## Klebsiella pneumoniae purC Phosphoribosylaminoimidazole-succinocarboxamide synthase

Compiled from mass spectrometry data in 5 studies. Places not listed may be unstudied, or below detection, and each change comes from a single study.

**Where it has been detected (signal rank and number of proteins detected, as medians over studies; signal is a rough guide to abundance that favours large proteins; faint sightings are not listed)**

* cultured cells [rank 480 of 1700 (5 studies, 170 to 1200)]

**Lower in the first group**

* human serum vs RPMI 1640 medium (2 h) [Klebsiella pneumoniae strain 03-311-0071 bacterial cultures]: 1.7× (n=6)
* human serum vs RPMI 1640 medium (2 h) [Klebsiella pneumoniae strain AJ055 bacterial cultures]: 2.5× (n=6)